Title: Rv2026c (Universal stress protein Rv2026c) in Mycobacterium tuberculosis [P9WFD1]

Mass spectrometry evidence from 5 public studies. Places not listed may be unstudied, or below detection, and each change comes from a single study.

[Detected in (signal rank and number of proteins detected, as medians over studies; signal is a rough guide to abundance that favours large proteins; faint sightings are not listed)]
cultured cells  no. 1300 of 2000 (3 studies, 1100 to 1400)

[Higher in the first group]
acid stress pH 4.5 vs pH 6.5, in cell lysate of Mycobacterium tuberculosis clinical isolate S169 cultures: 1.7-fold (n=3)

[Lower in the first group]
corramycin (0.125x MIC, 5 d) vs DMSO, in Mycobacterium tuberculosis H37Ra cells grown in 7H9 medium with OADC: 1.9-fold (n=4)